== Sus scrofa PTPN9 (Tyrosine-protein phosphatase non-receptor type 9) [F1SJ71] ==

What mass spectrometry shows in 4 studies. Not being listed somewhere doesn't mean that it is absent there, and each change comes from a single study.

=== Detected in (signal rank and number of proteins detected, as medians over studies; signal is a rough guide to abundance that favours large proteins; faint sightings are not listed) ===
lung  no. 2600 of 6100 (1 study)
caudate nucleus  no. 2400 of 5100 (1 study)
endometrium  no. 3000 of 5100 (1 study)
cerebral cortex  no. 3100 of 4600 (1 study)
lung  no. 3100 of 4600 (1 study)